# A0A287SMF7 Uncharacterized protein in Hordeum vulgare

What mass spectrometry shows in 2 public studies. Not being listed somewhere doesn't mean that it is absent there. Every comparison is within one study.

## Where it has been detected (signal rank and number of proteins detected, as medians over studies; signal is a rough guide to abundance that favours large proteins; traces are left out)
root — #620 of 1900 (1 study)
shoot — #670 of 1800 (1 study)

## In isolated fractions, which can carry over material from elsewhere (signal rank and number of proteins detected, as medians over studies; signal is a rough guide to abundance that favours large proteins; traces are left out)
root tip, chromosome-depleted fraction — #710 of 4200 (1 study)